Chd7 Chromodomain-helicase-DNA-binding protein 7 in Mus musculus

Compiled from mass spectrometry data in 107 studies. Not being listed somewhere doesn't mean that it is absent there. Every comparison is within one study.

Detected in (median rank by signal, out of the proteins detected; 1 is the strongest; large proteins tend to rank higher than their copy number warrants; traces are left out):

- Th17 cells | rank 500 of 6000 (1 study)
- embryo head | rank 1000 of 7400 (1 study)
- Th2 cells | rank 1200 of 7200 (2 studies, 640 to 1700)
- somites | rank 1300 of 7500 (1 study)
- anterior presomitic mesoderm | rank 1300 of 7500 (1 study)
- lymph node T cells | rank 1600 of 7000 (1 study)
- head | rank 1500 of 5800 (1 study)
- posterior presomitic mesoderm | rank 1800 of 7400 (1 study)
- cortical GFP-negative cells | rank 1400 of 3900 (2 studies, 710 to 2100)
- ML-1 cells | rank 1900 of 7000 (1 study)
- embryo | rank 1900 of 5700 (1 study)
- cerebellum | rank 1700 of 4700 (2 studies, 1300 to 2100)
- blood progenitor cells | rank 2600 of 8300 (1 study)
- retina | rank 2300 of 6100 (5 studies, 1400 to 3900)
- activated CD4+ T cells | rank 2000 of 4600 (2 studies, 1600 to 2300)
- retinal progenitor cells | rank 2000 of 4700 (1 study)
- T cells | rank 2600 of 7400 (1 study)
- cytotoxic T cells | rank 2500 of 6600 (5 studies, 2200 to 3400)
- B cells | rank 2600 of 7000 (2 studies, 1700 to 3600)
- large intestine | rank 2900 of 7300 (1 study)
- spinal cord stem cell cultures | rank 2400 of 4900 (1 study)
- colon epithelium (Mus musculus with Citrobacter rodentium) | rank 2800 of 6300 (1 study)
- gastruloids | rank 2600 of 5000 (1 study)
- embryonic stem cells | rank 2600 of 5200 (11 studies, middle half 2100 to 3400)
- intestinal epithelial cells | rank 3200 of 7300 (1 study)
- naive CD4+ T cells | rank 2600 of 4500 (1 study)
- neocortex | rank 2800 of 5100 (1 study)
- pluripotent stem cells | rank 3300 of 7000 (1 study)
- mini-oocytes | rank 3100 of 6000 (1 study)
- Neuro-2a cells | rank 3500 of 7200 (2 studies, 2100 to 4800)
- neural stem cells | rank 3300 of 6500 (2 studies, 2600 to 4100)
- IMG microglial cells | rank 3700 of 7700 (2 studies, 2000 to 5400)
- microglia | rank 3700 of 7400 (3 studies, 2100 to 4100)
- bone marrow inflammatory monocytes | rank 3600 of 6700 (1 study)
- activated B cells | rank 3900 of 7800 (2 studies, 3100 to 4800)
- E0771 cells | rank 3500 of 6000 (1 study)
- neural retina | rank 3700 of 6200 (2 studies, 3400 to 3900)
- spinal cord macrophages | rank 4300 of 8400 (1 study)
- lung adenocarcinoma cells | rank 3600 of 5500 (1 study)
- BV-2 cells | rank 3900 of 6100 (2 studies)
- CD8+ T cells | rank 4100 of 6800 (5 studies, 2100 to 4500)
- γδT17 cells | rank 4000 of 6100 (1 study)
- liver | rank 4000 of 6000 (3 studies, 1900 to 5000)
- colon epithelial cells | rank 4600 of 7700 (1 study)
- hepatocytes | rank 4700 of 7700 (2 studies, 4500 to 4900)
- pancreatic islets | rank 5000 of 8500 (2 studies, 4700 to 5300)
- forearm bone | rank 4400 of 6400 (1 study)
- MutuDC cells | rank 4500 of 6400 (1 study)
- muscle stem cells | rank 4800 of 6900 (1 study)
- MIN6 cells | rank 5600 of 8300 (1 study)

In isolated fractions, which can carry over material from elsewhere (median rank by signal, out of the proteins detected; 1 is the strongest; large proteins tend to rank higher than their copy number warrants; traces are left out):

- embryonic stem cells, mitotic chromosomes | rank 120 of 3100 (1 study)
- striatum, synaptic membranes | rank 140 of 3000 (1 study)
- cerebellum, synaptic membranes | rank 190 of 3000 (1 study)
- hippocampus, synaptic membranes | rank 280 of 2900 (1 study)
- embryonic stem cells, nucleus | rank 310 of 3100 (1 study)
- prefrontal cortex, synaptic membranes | rank 360 of 3100 (1 study)
- embryonic stem cells, chromatin | rank 730 of 4200 (3 studies, 490 to 950)
- embryonic stem cells, nuclear extract | rank 670 of 3200 (2 studies, 660 to 680)
- C2C12 cells, nucleus | rank 1400 of 5800 (1 study)
- pluripotent stem cells, chromatin | rank 1400 of 5600 (1 study)

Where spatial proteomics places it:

- chromatin | E14TG2a cells

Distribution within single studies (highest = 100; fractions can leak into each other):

- large intestine 100, lung 45
- fractions of neural stem cells: nucleus 100, whole 13, cytosol 2

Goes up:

- LPS + IL-4 stimulation vs naive, in primary B cells from mouse lymph nodes, activated in culture: 5.1-fold (n=3)
- activated vs naive, in primary B cells from mouse lymph nodes: 1.7-fold (n=3)
- mTOR inhibitor (5 days) vs normal E4.5, in single pre-implantation mouse embryos: 1.7-fold (n=4)
- Candida albicans infection (5 days) vs PBS injection, in flow-sorted bone marrow neutrophils of adult mice: 3.4-fold (n=3)
- CD3/CD28 activation for 48 h vs non-stimulated, empty vector, in primary CD4+ T cells from mice transduced with an empty vector: 1.7-fold (n=4)
- CD3/CD28 stimulation for 48 h vs not stimulated, Foxk1 knockout, in CD8+ T cells from wild-type mice: 2.1-fold (n=4)
- wild-type C. rodentium-attached cells (6 dpi) vs uninfected, in EpCAM+ colonic epithelial cells sorted from distal colon of C57BL/6 mice: 1.5-fold (n=3)
- CRM12 C. rodentium-attached cells (6 dpi) vs uninfected, in EpCAM+ colonic epithelial cells sorted from distal colon of C57BL/6 mice: 1.6-fold (n=3)
- XO vs XX wild type, in female 1.8 XX mouse embryonic stem cells: 1.7-fold (n=6)
- 72 h vs 0 h, in mouse embryonic stem cell-derived gastruloids: 1.6-fold (n=3)
- 96 h vs 0 h, in mouse embryonic stem cell-derived gastruloids: 2-fold (n=3)
- 120 h vs 0 h, in mouse embryonic stem cell-derived gastruloids: 2.2-fold (n=3)
- wild-type Citrobacter rodentium infection vs uninfected, in intestinal epithelial cells isolated from the colon of mice: 1.3-fold (n=2)
- Slc6a6 (TauT) knockout vs wild type, in Lin-negative leukemia stem cells sorted from spleens of leukemic mice: 1.8-fold (n=5)
- 4F mini-oocytes (day 21) vs in vivo fully grown oocytes, in oocyte-like cells (mini-oocytes) induced in culture from mouse embryonic stem cells vs fully grown oocytes collected from ovaries of mice: 2.2-fold (n=3)
- CpG vs mock, in MutuDC dendritic cell line from mouse: 3.1-fold (n=3)

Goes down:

- rapamycin vs no rapamycin, both with anti-IgM + anti-CD40 + IL-4, in primary B cells from mouse lymph nodes, activated in culture: 2.1-fold (n=3)
- GATA-2 -77 enhancer mutant vs wild type, in FACS-sorted blood progenitor cells from mice: 1.6-fold (n=3)
- 4 weeks vs 1 week of age, in brain of C57BL/6J mice: 2.3-fold (n=9)
- 2i + LIF medium vs serum + LIF medium, in 46C mouse embryonic stem cells: 1.7-fold (n=2)
- postnatal day 15 vs day 10, in oocytes isolated from mouse ovaries: 2.6-fold (n=6)

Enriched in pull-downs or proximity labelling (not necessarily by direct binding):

- Mta2-GFP pull-down vs untagged control pull-down, in anti-GFP pull-downs from nuclear extracts of mouse E14 embryonic stem cells: 14-fold (n=3, technical repeats)
- Mta2-GFP pull-down vs untagged control pull-down, both after Mbd3 deletion, in anti-GFP pull-downs from nuclear extracts of mouse E14 embryonic stem cells: 86-fold (n=3, technical repeats)
- Mta3-FLAG pull-down vs untagged control pull-down, in anti-FLAG pull-downs from nuclear extracts of mouse E14 embryonic stem cells: 7.4-fold (n=3, technical repeats)
- CBX7 reader-BASU pull-down vs nuclear BASU alone, in streptavidin pull-downs of nuclear lysates from mouse embryonic stem cells expressing BASU-tagged constructs: 2.6-fold (n=4)
- flow-sorted mitotic chromosomes vs mitotic lysate pellet, in mitotic lysate pellet of metaphase-arrested mouse E14Tg2a embryonic stem cells: 6.3-fold (n=3)
- H3K9me3-targeted ProtA-Turbo vs IgG-targeted control, in Suv39h wild-type cells, in streptavidin pull-downs after antibody-targeted ProtA-Turbo biotinylation in mouse embryonic stem cells: 2.2-fold (n=2)
- biotin-labelled p300 proximity pull-down vs no-biotin control, in streptavidin pull-downs from mouse gastruloids expressing a p300 proximity-labelling fusion: 3.2-fold (n=3)

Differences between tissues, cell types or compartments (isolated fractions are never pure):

- nuclear extract vs cytosolic fraction, in fractions of E14 mouse embryonic stem cells: quantified only in Nuclear extract (n=2)
- BFP-positive vs reporter-negative cells, in FACS-sorted cells from mouse embryonic stem cell-derived gastruloids: 1.7-fold lower (n=3)
- RFP-positive vs reporter-negative cells, in FACS-sorted cells from mouse embryonic stem cell-derived gastruloids: 1.6-fold lower (n=3)
- kidney vs brain, in Mus musculus: 14-fold lower (n=2)
- nucleus vs whole cell input, in mouse neural stem cells: 8.1-fold higher (n=4)
- nucleus vs cytosol, in mouse neural stem cells: 41-fold higher (n=4)

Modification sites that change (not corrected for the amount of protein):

- S2226 phosphorylation (A2AJK6): JAK2 V617F vs wild-type JAK2, both untreated, in mouse Ba/F3 pro-B cells expressing JAK2: quantified only in V617F untreated (n=4)
- S2226 phosphorylation (A2AJK6): TrkC D240A;D242A knock-in vs wild type, in hippocampus of 4-week-old mice: 2.2-fold lower (n=4)
- S2261 phosphorylation (A2AJK6): 72 h of epiblast-like cell induction vs untreated, in mouse embryonic stem cells (E14TG2a) differentiated towards epiblast-like cells: 2.5-fold higher (n=4)
- S2264 phosphorylation (A2AJK6): 72 h of epiblast-like cell induction vs untreated, in mouse embryonic stem cells (E14TG2a) differentiated towards epiblast-like cells: 2.5-fold higher (n=4)
- S2945 phosphorylation (A2AJK6): HBSS starvation (1 h) vs fed DMEM, in ULK1-re-expressing cells, in ULK1/ULK2 double knockout mouse embryonic fibroblasts: 2-fold lower (n=5)
- S2945 phosphorylation (A2AJK6): human ULK1 re-expression vs vector control, both starved in HBSS, in ULK1/ULK2 double knockout mouse embryonic fibroblasts: 2.2-fold higher (n=5)